Mpc1 (Mitochondrial pyruvate carrier 1), Drosophila melanogaster [Q7KSC4]

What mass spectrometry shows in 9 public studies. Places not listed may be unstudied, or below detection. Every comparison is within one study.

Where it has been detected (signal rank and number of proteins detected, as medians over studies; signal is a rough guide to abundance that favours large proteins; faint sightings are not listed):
- flight muscle  rank 810 of 2200 (1 study)
- testis  rank 1300 of 5700 (1 study)
- midgut  rank 1300 of 2400 (1 study)
- head  rank 2300 of 5300 (3 studies, 240 to 2700)
- whole body  rank 2500 of 5100 (2 studies, 2100 to 3000)

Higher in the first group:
- P. entomophila infection (16 h) vs uninfected — dissected guts of adult female Drosophila melanogaster — 2.6x (n=5)

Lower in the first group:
- salm knockdown vs wild type — indirect flight muscles of adult Drosophila melanogaster — 4.9x (n=2)

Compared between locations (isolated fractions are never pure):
- jump muscle vs flight muscle — Drosophila melanogaster — 13x lower (n=2)